Title: POLE4 (DNA polymerase epsilon 4, accessory subunit), Chlorocebus sabaeus [A0A0D9RTF3]

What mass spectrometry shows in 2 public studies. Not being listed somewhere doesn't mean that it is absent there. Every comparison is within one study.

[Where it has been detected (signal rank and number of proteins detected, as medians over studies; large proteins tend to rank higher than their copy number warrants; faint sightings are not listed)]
* COS-7 cells	#3100 of 7900 (1 study)
* Vero E6 cells	#3400 of 6100 (1 study)
* Vero E6 cells (Chlorocebus sabaeus with Severe acute respiratory syndrome coronavirus 2)	#3900 of 6100 (1 study)

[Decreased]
* Vero E6 African green monkey kidney cells; SARS-CoV-2 infection (24 h) vs mock: 1.3-fold (n=3)